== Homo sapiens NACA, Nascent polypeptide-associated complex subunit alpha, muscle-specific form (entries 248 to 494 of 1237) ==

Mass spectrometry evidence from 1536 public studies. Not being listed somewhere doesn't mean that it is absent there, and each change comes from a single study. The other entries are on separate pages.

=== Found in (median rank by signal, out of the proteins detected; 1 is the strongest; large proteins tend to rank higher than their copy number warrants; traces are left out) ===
• Huh7 cells [no. 480 of 6200 (13 studies, middle half 270 to 1000)]
• skin dermal-epidermal junction [no. 180 of 920 (1 study)]
• diffuse intrinsic pontine glioma cells [no. 310 of 2600 (1 study)]
• SK-MEL-28 cells [no. 510 of 7000 (2 studies, 500 to 520)]
• H4 neuroglioma cells [no. 360 of 3500 (1 study)]
• germinal vesicle oocytes [no. 480 of 6000 (1 study)]
• MCF7 cells [no. 400 of 4200 (36 studies, middle half 230 to 650)]
• iPSC-derived cardiomyocytes [no. 420 of 4600 (8 studies, middle half 330 to 680)]
• OE33 cells [no. 420 of 4600 (2 studies, 130 to 710)]
• transplanted colon organoids [no. 430 of 4700 (1 study)]
• OVSAHO cells [no. 440 of 5000 (1 study)]
• SU.86.86 cells [no. 560 of 7900 (1 study)]
• hepatic progenitor cells [no. 360 of 3400 (1 study)]
• THP-1 cells (Homo sapiens with Semliki Forest virus) [no. 440 of 4900 (1 study)]
• naive B cells [no. 360 of 3300 (2 studies, 350 to 380)]
• breast cell lines [no. 310 of 2300 (1 study)]
• A549 cells [no. 500 of 6200 (33 studies, middle half 230 to 780)]
• HFF-1 cells (Homo sapiens with Monkeypox virus) [no. 350 of 3000 (1 study)]
• MKN cells [no. 300 of 2200 (1 study)]
• QH cells [no. 380 of 3500 (1 study)]
• meibomian gland carcinoma cells [no. 390 of 3800 (1 study)]
• U937 cells [no. 470 of 5400 (6 studies, 150 to 3000)]
• liver sinusoidal endothelial cells [no. 540 of 6800 (1 study)]
• 2-cell embryo [no. 500 of 6100 (1 study)]
• imBMEP-A cells [no. 380 of 3500 (1 study)]
• NCI-H292 cells [no. 290 of 2000 (1 study)]
• THP-1 cells [no. 430 of 4200 (16 studies, middle half 370 to 560)]
• oral squamous cell carcinoma [no. 440 of 4600 (1 study)]
• SUIT-2 cells [no. 330 of 2500 (1 study)]
• PC-3 and PC-3M cells [no. 340 of 2600 (1 study)]
• LNCaP cells [no. 460 of 5000 (8 studies, middle half 340 to 720)]
• honeycomb cyst airway [no. 390 of 3500 (1 study)]
• CHLA-266 cells [no. 340 of 2700 (1 study)]
• MDA-MB-231 cells [no. 420 of 4100 (40 studies, middle half 300 to 750)]
• OCI-AML3 cells [no. 440 of 4300 (3 studies, 250 to 700)]
• H292 cells [no. 270 of 1700 (1 study)]
• SD-1 cells [no. 500 of 5700 (1 study)]
• brain microvascular endothelial cells [no. 470 of 4900 (5 studies, 200 to 620)]
• H1944 cells [no. 350 of 2700 (1 study)]
• BT-474 cells [no. 520 of 5800 (4 studies, 240 to 2500)]
• RD cells [no. 600 of 7700 (2 studies, 360 to 830)]
• esophageal epithelium [no. 340 of 2500 (1 study)]
• Expi293F cells [no. 400 of 3400 (1 study)]
• HSC-6 cells [no. 390 of 3200 (1 study)]
• SIG-M5 cells [no. 530 of 5800 (1 study)]
• tumor interstitial fluid [no. 260 of 1400 (2 studies, 220 to 290)]
• cerebral organoids [no. 530 of 5700 (8 studies, middle half 340 to 630)]
• gastric cancer cell lines [no. 600 of 7500 (1 study)]
• cardiac organoids [no. 510 of 5200 (2 studies, 430 to 580)]
• iPSC-derived retinal pigment epithelium [no. 610 of 7600 (1 study)]
• differentiated neurons [no. 400 of 3200 (1 study)]
• medial ganglionic eminence [no. 190 of 760 (1 study)]
• OCI-AML2 cells [no. 510 of 5200 (2 studies, 340 to 680)]
• dermal lymphatic endothelial cells [no. 480 of 4600 (1 study)]
• skin fibroblasts [no. 440 of 3900 (8 studies, middle half 290 to 630)]
• PLB-985 cells [no. 540 of 5900 (1 study)]
• circulating osteoprogenitor cells [no. 380 of 2900 (1 study)]
• THP-1 macrophages [no. 490 of 4800 (11 studies, middle half 320 to 700)]
• KYSE-270 cells [no. 650 of 8300 (1 study)]
• RKO cells [no. 520 of 5200 (9 studies, middle half 350 to 650)]
• pancreatic stellate cells [no. 370 of 2600 (2 studies, 290 to 440)]
• NCI-H23 cells [no. 530 of 5400 (2 studies, 510 to 540)]
• rectal cancer [no. 450 of 4000 (1 study)]
• EOL-1 cells [no. 550 of 5900 (1 study)]
• gingiva [no. 270 of 1400 (1 study)]
• embryonic stem cells [no. 600 of 7100 (6 studies, 230 to 2400)]
• JeKo-1 cells [no. 540 of 5500 (1 study)]
• buccal epithelial cells [no. 150 of 440 (1 study)]
• PNT1A cells [no. 530 of 5300 (1 study)]
• naive T cells [no. 530 of 5400 (1 study)]
• SW48 cells [no. 420 of 3400 (1 study)]
• intermediate monocytes [no. 470 of 4100 (1 study)]
• K029A cells [no. 600 of 6600 (1 study)]
• LS1034 cells [no. 660 of 7900 (1 study)]
• iPSC-derived microglia [no. 510 of 4800 (4 studies, 430 to 2700)]
• HepAD38 cells [no. 500 of 4400 (1 study)]
• blood [no. 440 of 3400 (1 study)]
• SCC-25 cells [no. 430 of 3300 (1 study)]
• NUGC cells [no. 360 of 2200 (1 study)]
• articular chondrocytes [no. 480 of 4000 (2 studies, 460 to 490)]
• Ewing sarcoma xenograft tumors (Homo sapiens with Mus musculus) [no. 570 of 5600 (1 study)]
• OCI-AML5 cells [no. 580 of 5900 (1 study)]
• UT-7 cells [no. 580 of 5900 (1 study)]
• Merkel cell carcinoma xenograft tumor (Homo sapiens with Mus musculus) [no. 790 of 11000 (1 study)]
• 293T cells [no. 560 of 5400 (2 studies, 260 to 860)]
• lentoid bodies [no. 720 of 8700 (1 study)]
• skeletal muscle interstitial fluid [no. 150 of 380 (1 study)]
• 22Rv1 cells [no. 550 of 5100 (9 studies, middle half 470 to 690)]
• LS180 cells [no. 810 of 11000 (1 study)]
• outer foreskin [no. 190 of 600 (1 study)]
• ovarian tumor [no. 660 of 7300 (3 studies, 430 to 1000)]
• aortic endothelial cells [no. 610 of 6100 (2 studies, 390 to 830)]
• HFF-1 cells (Homo sapiens with Human betaherpesvirus 5) [no. 560 of 5100 (1 study)]
• CD4+ CAR-T cells [no. 560 of 5100 (1 study)]
• BxPC-3 cells [no. 450 of 3300 (3 studies, 420 to 480)]
• lateral ganglionic eminence [no. 220 of 770 (1 study)]
• PC-3 cells [no. 600 of 5800 (10 studies, middle half 540 to 640)]
• alveoli [no. 300 of 1400 (1 study)]
• menstrual blood-derived mesenchymal stem cells [no. 280 of 1300 (1 study)]
• BT12 cells [no. 380 of 2400 (1 study)]
• Hs 578T cells [no. 590 of 5600 (2 studies, 520 to 670)]
• hTERT-BJ-5ta fibroblasts [no. 380 of 2300 (1 study)]
• left ventricle [no. 560 of 5000 (5 studies, 320 to 710)]
• Burkitt lymphoma tumor [no. 550 of 4900 (1 study)]
• keratinocytes [no. 510 of 4100 (6 studies, 230 to 930)]
• H226 cells [no. 450 of 3100 (1 study)]
• SK-N-BE(2) cells (Homo sapiens with Human alphaherpesvirus 3) [no. 600 of 5600 (1 study)]
• CD4+ T cells [no. 580 of 5200 (4 studies, 240 to 1000)]
• A431 cells [no. 630 of 6200 (4 studies, 220 to 1100)]
• HD-MB03 cells [no. 530 of 4300 (2 studies, 460 to 590)]
• AsPC-1 cells [no. 510 of 4000 (3 studies, 140 to 510)]
• bone marrow leukemic blasts [no. 370 of 2200 (1 study)]
• Hs 766T cells [no. 420 of 2700 (1 study)]
• ABC-1 cells [no. 460 of 3300 (1 study)]
• mesenchymal stem cells [no. 560 of 4800 (4 studies, 220 to 1400)]
• H9 embryonic stem cells [no. 550 of 4600 (1 study)]
• RS4;11 cells [no. 620 of 5800 (1 study)]
• HEL92.1.7 cells [no. 620 of 5800 (1 study)]
• OECM-1 cells [no. 660 of 6700 (1 study)]
• SK-N-SH cells [no. 470 of 3300 (1 study)]
• cortical neurons [no. 380 of 2200 (1 study)]
• skeletal muscle [no. 380 of 2100 (17 studies, middle half 280 to 510)]
• dermal fibroblasts [no. 600 of 5300 (8 studies, middle half 360 to 670)]
• SKM-1 cells [no. 640 of 6000 (1 study)]
• PL-21 cells [no. 620 of 5700 (1 study)]
• MOLT-4 cells [no. 620 of 5600 (2 studies, 410 to 820)]
• iPSC-derived cardiac cells [no. 680 of 6800 (1 study)]
• DKFZ-BT66 cells [no. 630 of 5700 (1 study)]
• myotubes [no. 420 of 2500 (3 studies, 310 to 2500)]
• pancreatic ductal adenocarcinoma cells [no. 320 of 1400 (1 study)]
• hepatocyte-like cells [no. 480 of 3300 (1 study)]
• SK-N-SH cells (Homo sapiens with Japanese encephalitis virus) [no. 470 of 3200 (1 study)]
• dental pulp stem cells [no. 550 of 4400 (1 study)]
• low-grade serous ovarian carcinoma cell lines [no. 620 of 5500 (1 study)]
• KURAMOCHI cells [no. 600 of 5100 (1 study)]
• Caco-2 cells [no. 560 of 4500 (7 studies, 170 to 1200)]
• HPAF-II cells [no. 520 of 3800 (2 studies, 480 to 550)]
• NCI-H838 cells [no. 470 of 3100 (1 study)]
• EBC-1 cells [no. 600 of 5000 (2 studies, 460 to 740)]
• dentate gyrus [no. 590 of 4900 (1 study)]
• CD8+ T cells [no. 410 of 2400 (4 studies, 96 to 670)]
• MM6 cells [no. 660 of 5900 (1 study)]
• NLF cells [no. 510 of 3600 (1 study)]
• GAMG cells [no. 720 of 7000 (2 studies, 450 to 980)]
• HFE145 cells [no. 420 of 2400 (1 study)]
• SiHa cells [no. 330 of 1400 (1 study)]
• inner foreskin [no. 210 of 580 (1 study)]
• B cells [no. 420 of 2400 (2 studies, 390 to 460)]
• peripheral blood leukemia cells [no. 650 of 5600 (3 studies, 570 to 1000)]
• AMO-1 cells [no. 550 of 3900 (2 studies, 240 to 860)]
• CuFi-5 cells [no. 530 of 3700 (1 study)]
• RERF-LC-KJ cells [no. 500 of 3300 (1 study)]
• choroid plexus organoids [no. 690 of 6300 (1 study)]
• triple-negative breast cancer cells [no. 420 of 2300 (1 study)]
• CD34+ bone marrow cells [no. 560 of 4100 (1 study)]
• skin-derived mast cells [no. 560 of 4100 (1 study)]
• dorsal subventricular zone [no. 250 of 770 (1 study)]
• tumor [no. 700 of 6200 (1 study)]
• TT cells [no. 800 of 8100 (1 study)]
• teratoma [no. 520 of 3400 (1 study)]
• KG-1a cells [no. 690 of 6000 (1 study)]
• colorectal tumor [no. 570 of 4000 (5 studies, 240 to 1100)]
• lung adenocarcinoma cells [no. 670 of 5600 (3 studies, 560 to 960)]
• SK-N-SH cells (Homo sapiens with West Nile virus) [no. 510 of 3200 (1 study)]
• LM2 cells [no. 770 of 7400 (1 study)]
• 451Lu cells [no. 570 of 4000 (1 study)]
• fibroblasts [no. 760 of 7000 (4 studies, 430 to 1100)]
• LNCaP AI cells [no. 740 of 6700 (1 study)]
• glioblastoma cells [no. 640 of 5000 (6 studies, 230 to 2100)]
• Capan-2 cells [no. 550 of 3700 (2 studies, 430 to 680)]
• iPSC-derived macrophages [no. 610 of 4500 (4 studies, 520 to 780)]
• CD34+ hematopoietic stem/progenitor cells [no. 770 of 7000 (1 study)]
• HaCaT cells [no. 430 of 2200 (10 studies, middle half 180 to 540)]
• JJN-3 cells [no. 850 of 8400 (1 study)]
• myoblasts [no. 480 of 2700 (2 studies, 320 to 640)]
• ME-1 cells [no. 700 of 5800 (1 study)]
• midbrain organoids [no. 610 of 4400 (2 studies, 310 to 920)]
• THP-1 cells (Homo sapiens with Mycobacterium marinum) [no. 510 of 3100 (1 study)]
• BJ fibroblasts [no. 460 of 2500 (1 study)]
• HEK293T cells (Homo sapiens with Severe acute respiratory syndrome coronavirus 2) [no. 680 of 5200 (1 study)]
• astrocytes [no. 590 of 4000 (3 studies, 540 to 1700)]
• ML-2 cells [no. 710 of 5800 (1 study)]
• bone marrow [no. 580 of 3800 (2 studies, 310 to 850)]
• exocrine pancreas [no. 770 of 6700 (1 study)]
• urinary bladder [no. 640 of 4600 (1 study)]
• LGG275 astrocytoma cells [no. 690 of 5300 (1 study)]
• 2102Ep cells [no. 540 of 3200 (1 study)]
• NCH82 cells [no. 480 of 2600 (1 study)]
• mammary epithelial and breast cancer cell lines [no. 620 of 4300 (1 study)]
• SUM159PT cells [no. 720 of 5600 (6 studies, 230 to 2500)]
• SET-2 cells [no. 740 of 5900 (1 study)]
• cardiac fibroblasts [no. 540 of 3200 (2 studies, 500 to 580)]
• Calu-3 cells (Homo sapiens with Severe acute respiratory syndrome coronavirus 2) [no. 830 of 7400 (4 studies, 230 to 1700)]
• type 2 skeletal muscle fibers [no. 420 of 1900 (1 study)]
• ventricular zone [no. 490 of 2600 (1 study)]
• NB4 cells [no. 680 of 4900 (2 studies, 610 to 750)]
• type 1 skeletal muscle fibers [no. 420 of 1900 (1 study)]
• neuroblastoma cells [no. 390 of 1600 (3 studies, 110 to 780)]
• tumor-associated macrophages [no. 670 of 4700 (2 studies, 550 to 790)]
• KBM-7 cells [no. 850 of 7500 (1 study)]
• colorectal adenoma [no. 710 of 5200 (2 studies, 560 to 860)]
• CFPAC-1 cells [no. 470 of 2300 (1 study)]
• thymus [no. 540 of 3100 (1 study)]
• enteroids [no. 780 of 6300 (1 study)]
• BT-20 cells [no. 760 of 6000 (2 studies, 92 to 1400)]
• A673 cells [no. 780 of 6300 (1 study)]
• activated CD4+ T cells [no. 580 of 3400 (1 study)]
• Mono-Mac-6 cells [no. 760 of 6000 (1 study)]
• umbilical cord blood [no. 460 of 2200 (1 study)]
• fibroblasts (Homo sapiens with human cytomegalovirus) [no. 800 of 6600 (1 study)]
• endometrium [no. 620 of 4000 (1 study)]
• luminal progenitor cells [no. 760 of 5800 (1 study)]
• skeletal muscle fibers [no. 460 of 2200 (7 studies, 280 to 950)]
• Caco-2 cells (Homo sapiens with Severe acute respiratory syndrome coronavirus 2) [no. 710 of 5100 (4 studies, 490 to 1400)]
• IMR-90 cells [no. 860 of 7500 (1 study)]
• sensorimotor cortex [no. 570 of 3200 (1 study)]
• organotypic epidermis [no. 820 of 6700 (1 study)]
• RPE1 cells [no. 550 of 3000 (5 studies, 280 to 1200)]
• 293T cells (Homo sapiens with Severe acute respiratory syndrome coronavirus 2) [no. 880 of 7600 (1 study)]
• SU-DIPGXIII cells [no. 520 of 2600 (1 study)]
• intestinal organoid monolayers (Homo sapiens with microbial community) [no. 810 of 6300 (1 study)]
• Purkinje cells [no. 590 of 3400 (1 study)]
• NCI-H929 cells [no. 940 of 8500 (1 study)]
• thyroid gland [no. 640 of 4000 (3 studies, 590 to 990)]
• iPSC-derived cortical neurons [no. 750 of 5500 (2 studies, 240 to 1300)]
• MDA-MB-468 cells [no. 760 of 5600 (5 studies, 470 to 2200)]
• epithelium overlying fibroblastic foci [no. 510 of 2500 (1 study)]
• UMRC-2 cells [no. 500 of 2400 (1 study)]
• bone marrow stromal stem cells [no. 620 of 3700 (1 study)]
• bile duct [no. 540 of 2800 (2 studies, 470 to 610)]
• heart [no. 540 of 2800 (5 studies, 140 to 900)]
• pheochromocytoma cells [no. 620 of 3600 (1 study)]
• trophoblast stem cells [no. 750 of 5200 (2 studies, 610 to 880)]
• ovary [no. 620 of 3600 (2 studies, 610 to 640)]
• induced regulatory T cells [no. 620 of 3500 (1 study)]
• H4 cells [no. 750 of 5100 (1 study)]
• vertebral bone marrow [no. 290 of 760 (1 study)]
• adrenal gland [no. 840 of 6300 (3 studies, 600 to 920)]
• epidermis [no. 480 of 2100 (4 studies, 280 to 960)]
• KG-1 cells [no. 820 of 6000 (1 study)]
• left atrium [no. 770 of 5300 (1 study)]
• granulosa cells [no. 670 of 4000 (4 studies, 540 to 1200)]
• ovarian carcinoma [no. 710 of 4400 (1 study)]
• CD4+CCR6+ T cells [no. 760 of 5000 (1 study)]
• esophagus [no. 560 of 2800 (6 studies, 110 to 1200)]
• iPSC-derived podocytes [no. 630 of 3400 (1 study)]
• Patu-T cells [no. 570 of 2800 (1 study)]